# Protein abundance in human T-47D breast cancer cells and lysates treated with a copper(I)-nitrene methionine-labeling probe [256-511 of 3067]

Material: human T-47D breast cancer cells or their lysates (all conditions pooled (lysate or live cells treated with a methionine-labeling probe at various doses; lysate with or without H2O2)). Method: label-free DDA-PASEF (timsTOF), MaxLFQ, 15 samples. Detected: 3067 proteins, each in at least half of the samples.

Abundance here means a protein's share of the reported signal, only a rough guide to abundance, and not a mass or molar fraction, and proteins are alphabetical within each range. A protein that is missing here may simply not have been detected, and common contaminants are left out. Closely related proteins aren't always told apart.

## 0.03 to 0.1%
Gene name	Accession	Name
AARS1	P49588	Alanine--tRNA ligase, cytoplasmic
ABHD11	Q8NFV4	sn-1-specific diacylglycerol lipase ABHD11
ACADVL	P49748	Very long-chain specific acyl-CoA dehydrogenase, mitochondrial
ACO2	Q99798	Aconitate hydratase, mitochondrial
ACTN1	P12814	Alpha-actinin-1
ACTN4	O43707	Alpha-actinin-4
ACTR1A	P61163	Alpha-centractin
AIFM1	O95831	Apoptosis-inducing factor 1, mitochondrial
ALDH18A1	P54886	Delta-1-pyrroline-5-carboxylate synthase
ALDH6A1	Q02252	Methylmalonate-semialdehyde/malonate-semialdehyde dehydrogenase [acylating], mitochondrial
ALDH9A1	P49189	4-trimethylaminobutyraldehyde dehydrogenase
ALYREF	Q86V81	THO complex subunit 4
ANXA2	P07355	Annexin A2
ANXA5	P08758	Annexin A5
APEX1	P27695	DNA repair nuclease/redox regulator APEX1
APMAP	Q9HDC9	Adipocyte plasma membrane-associated protein
APRT	P07741	Adenine phosphoribosyltransferase
ARF4	P18085	ADP-ribosylation factor 4
ASAH1	Q13510	Acid ceramidase
ATIC	P31939	Bifunctional purine biosynthesis protein ATIC
ATP1B3	P54709	Sodium/potassium-transporting ATPase subunit beta-3
ATP2A2	P16615	Sarcoplasmic/endoplasmic reticulum calcium ATPase 2
ATP5F1C	P36542	ATP synthase F(1) complex subunit gamma, mitochondrial
ATP5F1D	P30049	ATP synthase F(1) complex subunit delta, mitochondrial
ATP5MK	Q96IX5	ATP synthase F(0) complex subunit k, mitochondrial
ATP5PF	P18859	ATP synthase peripheral stalk subunit F6, mitochondrial
BANF1	O75531	Barrier-to-autointegration factor
BCAP31	P51572	B-cell receptor-associated protein 31
BLVRB	P30043	Flavin reductase (NADPH)
BSG	P35613	Basigin
CACYBP	Q9HB71	Calcyclin-binding protein
CALU	O43852	Calumenin
CAND1	Q86VP6	Cullin-associated NEDD8-dissociated protein 1
CAP1	Q01518	Adenylyl cyclase-associated protein 1
CAPZA1	P52907	F-actin-capping protein subunit alpha-1
CBR1	P16152	Carbonyl reductase [NADPH] 1
CBX3	Q13185	Chromobox protein homolog 3
CCT5	P48643	T-complex protein 1 subunit epsilon
CDH1	P12830	Cadherin-1
CIRBP	Q14011	Cold-inducible RNA-binding protein
CKAP4	Q07065	Cytoskeleton-associated protein 4
CNDP2	Q96KP4	Cytosolic non-specific dipeptidase
CNPY2	Q9Y2B0	Protein canopy homolog 2
COPB2	P35606	Coatomer subunit beta'
COX4I1	P13073	Cytochrome c oxidase subunit 4 isoform 1, mitochondrial
CSTB	P04080	Cystatin-B
CTNNA1	P35221	Catenin alpha-1
CTNND1	O60716	Catenin delta-1
CUTA	O60888	Protein CutA
CYB5A	P00167	Cytochrome b5
CYB5R3	P00387	NADH-cytochrome b5 reductase 3
CYC1	P08574	Cytochrome c1, heme protein, mitochondrial
CYCS	P99999	Cytochrome c
DARS1	P14868	Aspartate--tRNA ligase, cytoplasmic
DBI	P07108	Acyl-CoA-binding protein
DCTN2	Q13561	Dynactin subunit 2
DDOST	P39656	Dolichyl-diphosphooligosaccharide--protein glycosyltransferase 48 kDa subunit
DDT	P30046	D-dopachrome decarboxylase
DDX17	Q92841	Probable ATP-dependent RNA helicase DDX17
DDX21	Q9NR30	Nucleolar RNA helicase 2
DDX39A	O00148	ATP-dependent RNA helicase DDX39A
DDX39B	Q13838	Spliceosome RNA helicase DDX39B
DEK	P35659	Protein DEK
DIABLO	Q9NR28	Diablo IAP-binding mitochondrial protein
DLAT	P10515	Dihydrolipoyllysine-residue acetyltransferase component of pyruvate dehydrogenase complex, mitochondrial
DLD	P09622	Dihydrolipoyl dehydrogenase, mitochondrial
DNAJB11	Q9UBS4	DnaJ homolog subfamily B member 11
DSTN	P60981	Destrin
DUT	P33316	Deoxyuridine 5'-triphosphate nucleotidohydrolase, mitochondrial
ECHS1	P30084	Enoyl-CoA hydratase, mitochondrial
ECI1	P42126	Enoyl-CoA delta isomerase 1, mitochondrial
EIF1	P41567	Eukaryotic translation initiation factor 1
EIF2S1	P05198	Eukaryotic translation initiation factor 2 subunit 1
EIF2S3	P41091	Eukaryotic translation initiation factor 2 subunit 3
EIF3G	O75821	Eukaryotic translation initiation factor 3 subunit G
EIF4G1	Q04637	Eukaryotic translation initiation factor 4 gamma 1
ELAVL1	Q15717	ELAV-like protein 1
ERLIN2	O94905	Erlin-2
ETFB	P38117	Electron transfer flavoprotein subunit beta
EWSR1	Q01844	RNA-binding protein EWS
FAHD1	Q6P587	Oxaloacetate tautomerase FAHD1, mitochondrial
FEN1	P39748	Flap endonuclease 1
FKBP2	P26885	Peptidyl-prolyl cis-trans isomerase FKBP2
FKBP3	Q00688	Peptidyl-prolyl cis-trans isomerase FKBP3
FLNA	P21333	Filamin-A
FUBP1	Q96AE4	Far upstream element-binding protein 1
G3BP1	Q13283	Ras GTPase-activating protein-binding protein 1
GARS1	P41250	Glycine--tRNA ligase
GATD3B	A0A0B4J2D5	Putative glutamine amidotransferase-like class 1 domain-containing protein 3B, mitochondrial
GDI1	P31150	Rab GDP dissociation inhibitor alpha
GFM1	Q96RP9	Elongation factor G, mitochondrial
GGCT	O75223	Gamma-glutamylcyclotransferase
GLO1	Q04760	Lactoylglutathione lyase
GLUD1	P00367	Glutamate dehydrogenase 1, mitochondrial
GNS	P15586	N-acetylglucosamine-6-sulfatase
GOT1	P17174	Aspartate aminotransferase, cytoplasmic
GRPEL1	Q9HAV7	GrpE protein homolog 1, mitochondrial
GSN	P06396	Gelsolin
H2AZ1	P0C0S5	Histone H2A.Z
HACD3	Q9P035	Very-long-chain (3R)-3-hydroxyacyl-CoA dehydratase 3
HADH	Q16836	Hydroxyacyl-coenzyme A dehydrogenase, mitochondrial
HADHB	P55084	Trifunctional enzyme subunit beta, mitochondrial
HEXB	P07686	Beta-hexosaminidase subunit beta
HIBADH	P31937	3-hydroxyisobutyrate dehydrogenase, mitochondrial
HM13	Q8TCT9	Signal peptide peptidase
HNRNPAB	Q99729	Heterogeneous nuclear ribonucleoprotein A/B
HNRNPH3	P31942	Heterogeneous nuclear ribonucleoprotein H3
HNRNPL	P14866	Heterogeneous nuclear ribonucleoprotein L
HNRNPR	O43390	Heterogeneous nuclear ribonucleoprotein R
HSD17B4	P51659	Peroxisomal multifunctional enzyme type 2
HSPA4	P34932	Heat shock 70 kDa protein 4
IARS1	P41252	Isoleucine--tRNA ligase, cytoplasmic
IDH1	O75874	Isocitrate dehydrogenase [NADP] cytoplasmic
IMMT	Q16891	MICOS complex subunit MIC60
IMPDH2	P12268	Inosine-5'-monophosphate dehydrogenase 2
KHDRBS1	Q07666	KH domain-containing, RNA-binding, signal transduction-associated protein 1
KHSRP	Q92945	Far upstream element-binding protein 2
KPNA2	P52292	Importin subunit alpha-1
LARS1	Q9P2J5	Leucine--tRNA ligase, cytoplasmic
LMAN1	P49257	Protein ERGIC-53
LONP1	P36776	Lon protease homolog, mitochondrial
LRPPRC	P42704	Leucine-rich PPR motif-containing protein, mitochondrial
LSM2	Q9Y333	U6 snRNA-associated Sm-like protein LSm2
MANF	P55145	Mesencephalic astrocyte-derived neurotrophic factor
MGST1	P10620	Microsomal glutathione S-transferase 1
MMAB	Q96EY8	Corrinoid adenosyltransferase MMAB
MTCH2	Q9Y6C9	Mitochondrial carrier homolog 2
MTHFD1	P11586	C-1-tetrahydrofolate synthase, cytoplasmic
MTPN	P58546	Myotrophin
MYL12B	O14950	Myosin regulatory light chain 12B
NANS	Q9NR45	N-acetylneuraminate-9-phosphate synthase
NARS1	O43776	Asparagine--tRNA ligase, cytoplasmic
NAXE	Q8NCW5	NAD(P)H-hydrate epimerase
NDUFA4	O00483	Cytochrome c oxidase subunit NDUFA4
NDUFAB1	O14561	Acyl carrier protein, mitochondrial
NDUFB10	O96000	NADH dehydrogenase [ubiquinone] 1 beta subcomplex subunit 10
NDUFS3	O75489	NADH dehydrogenase [ubiquinone] iron-sulfur protein 3, mitochondrial
NUCB2	P80303	Nucleobindin-2
NUCKS1	Q9H1E3	Nuclear ubiquitous casein and cyclin-dependent kinase substrate 1
NUDC	Q9Y266	Nuclear migration protein nudC
NUDT21	O43809	Cleavage and polyadenylation specificity factor subunit 5
NUDT5	Q9UKK9	ADP-sugar pyrophosphatase
NUTF2	P61970	Nuclear transport factor 2
OAT	P04181	Ornithine aminotransferase, mitochondrial
OTUB1	Q96FW1	Ubiquitin thioesterase OTUB1
PABPC1	P11940	Polyadenylate-binding protein 1
PAICS	P22234	Bifunctional phosphoribosylaminoimidazole carboxylase/phosphoribosylaminoimidazole succinocarboxamide synthetase
PCK2	Q16822	Phosphoenolpyruvate carboxykinase [GTP], mitochondrial
PCMT1	P22061	Protein-L-isoaspartate(D-aspartate) O-methyltransferase
PDHA1	P08559	Pyruvate dehydrogenase E1 component subunit alpha, somatic form, mitochondrial
PDHB	P11177	Pyruvate dehydrogenase E1 component subunit beta, mitochondrial
PDIA4	P13667	Protein disulfide-isomerase A4
PGD	P52209	6-phosphogluconate dehydrogenase, decarboxylating
PGRMC2	O15173	Membrane-associated progesterone receptor component 2
PLS3	P13797	Plastin-3
PPA2	Q9H2U2	Inorganic pyrophosphatase 2, mitochondrial
PPP2R1A	P30153	Serine/threonine-protein phosphatase 2A 65 kDa regulatory subunit A alpha isoform
PPT1	P50897	Palmitoyl-protein thioesterase 1
PRKDC	P78527	DNA-dependent protein kinase catalytic subunit
PSAP	P07602	Prosaposin
PSMA1	P25786	Proteasome subunit alpha type-1
PSMA4	P25789	Proteasome subunit alpha type-4
PSMA5	P28066	Proteasome subunit alpha type-5
PSMA6	P60900	Proteasome subunit alpha type-6
PSMA7	O14818	Proteasome subunit alpha type-7
PSMB1	P20618	Proteasome subunit beta type-1
PSMB4	P28070	Proteasome subunit beta type-4
PSMC1	P62191	26S proteasome regulatory subunit 4
PSMC2	P35998	26S proteasome regulatory subunit 7
PSMC3	P17980	26S proteasome regulatory subunit 6A
PSMD11	O00231	26S proteasome non-ATPase regulatory subunit 11
PSMD13	Q9UNM6	26S proteasome non-ATPase regulatory subunit 13
PSMD2	Q13200	26S proteasome non-ATPase regulatory subunit 2
PSME1	Q06323	Proteasome activator complex subunit 1
PSME3	P61289	Proteasome activator complex subunit 3
RAB10	P61026	Ras-related protein Rab-10
RAB18	Q9NP72	Ras-related protein Rab-18
RAB1B	Q9H0U4	Ras-related protein Rab-1B
RAB2A	P61019	Ras-related protein Rab-2A
RAB5C	P51148	Ras-related protein Rab-5C
RAB6A	P20340	Ras-related protein Rab-6A
RAD23B	P54727	UV excision repair protein RAD23 homolog B
RALA	P11233	Ras-related protein Ral-A
RANBP1	P43487	Ran-specific GTPase-activating protein
RBBP7	Q16576	Histone-binding protein RBBP7
RCN1	Q15293	Reticulocalbin-1
RCN2	Q14257	Reticulocalbin-2
RPL10A	P62906	Large ribosomal subunit protein uL1
RPL14	P50914	Large ribosomal subunit protein eL14
RPL15	P61313	Large ribosomal subunit protein eL15
RPL21	P46778	Large ribosomal subunit protein eL21
RPL23	P62829	Large ribosomal subunit protein uL14
RPL27A	P46776	Large ribosomal subunit protein uL15
RPL3	P39023	Large ribosomal subunit protein uL3
RPL35	P42766	Large ribosomal subunit protein uL29
RPL5	P46777	Large ribosomal subunit protein uL18
RPN2	P04844	Dolichyl-diphosphooligosaccharide--protein glycosyltransferase subunit 2
RPS10	P46783	Small ribosomal subunit protein eS10
RPS11	P62280	Small ribosomal subunit protein uS17
RPS12	P25398	Small ribosomal subunit protein eS12
RPS15A	P62244	Small ribosomal subunit protein uS8
RPS17	P08708	Small ribosomal subunit protein eS17
RPS23	P62266	Small ribosomal subunit protein uS12
RPS24	P62847	Small ribosomal subunit protein eS24
RPS26	P62854	Small ribosomal subunit protein eS26
RPS6	P62753	Small ribosomal subunit protein eS6
RTN4	Q9NQC3	Reticulon-4
RUVBL1	Q9Y265	RuvB-like 1
RUVBL2	Q9Y230	RuvB-like 2
S100A11	P31949	Protein S100-A11
SAR1A	Q9NR31	Small COPII coat GTPase SAR1A
SARS1	P49591	Serine--tRNA ligase, cytoplasmic
SEC22B	O75396	Vesicle-trafficking protein SEC22b
SEPTIN2	Q15019	Septin-2
SEPTIN7	Q16181	Septin-7
SEPTIN9	Q9UHD8	Septin-9
SERBP1	Q8NC51	SERPINE1 mRNA-binding protein 1
SF3B1	O75533	Splicing factor 3B subunit 1
SF3B3	Q15393	Splicing factor 3B subunit 3
SLC1A5	Q15758	Neutral amino acid transporter B(0)
SLC25A11	Q02978	Mitochondrial 2-oxoglutarate/malate carrier protein
SLC25A6	P12236	ADP/ATP translocase 3
SLC3A2	P08195	Amino acid transporter heavy chain SLC3A2
SND1	Q7KZF4	Staphylococcal nuclease domain-containing protein 1
SNRPD1	P62314	Small nuclear ribonucleoprotein Sm D1
SNRPD3	P62318	Small nuclear ribonucleoprotein Sm D3
SNRPE	P62304	Small nuclear ribonucleoprotein E
SORD	Q00796	Sorbitol dehydrogenase
SRP9	P49458	Signal recognition particle 9 kDa protein
SRSF1	Q07955	Serine/arginine-rich splicing factor 1
SRSF3	P84103	Serine/arginine-rich splicing factor 3
SSB	P05455	Lupus La protein
SSR4	P51571	Translocon-associated protein subunit delta
STMN1	P16949	Stathmin
STOML2	Q9UJZ1	Stomatin-like protein 2, mitochondrial
STRAP	Q9Y3F4	Serine-threonine kinase receptor-associated protein
SUCLG2	Q96I99	Succinate--CoA ligase [GDP-forming] subunit beta, mitochondrial
TCP1	P17987	T-complex protein 1 subunit alpha
TIMM13	Q9Y5L4	Mitochondrial import inner membrane translocase subunit Tim13
TMED9	Q9BVK6	Transmembrane emp24 domain-containing protein 9
TMPO	P42167	Lamina-associated polypeptide 2, isoforms beta/gamma
TMSB10	P63313	Thymosin beta-10
TPD52L2	O43399	Tumor protein D54
TPM1	P09493	Tropomyosin alpha-1 chain
TPP1	O14773	Tripeptidyl-peptidase 1
TXN2	Q99757	Thioredoxin, mitochondrial
TXNDC5	Q8NBS9	Thioredoxin domain-containing protein 5
U2AF2	P26368	Splicing factor U2AF 65 kDa subunit
UQCRB	P14927	Cytochrome b-c1 complex subunit 7
UQCRC1	P31930	Cytochrome b-c1 complex subunit 1, mitochondrial
UQCRFS1	P47985	Cytochrome b-c1 complex subunit Rieske, mitochondrial
VAPB	O95292	Vesicle-associated membrane protein-associated protein B/C
VAT1	Q99536	Synaptic vesicle membrane protein VAT-1 homolog
VPS35	Q96QK1	Vacuolar protein sorting-associated protein 35
XRN2	Q9H0D6	5'-3' exoribonuclease 2
YWHAH	Q04917	14-3-3 protein eta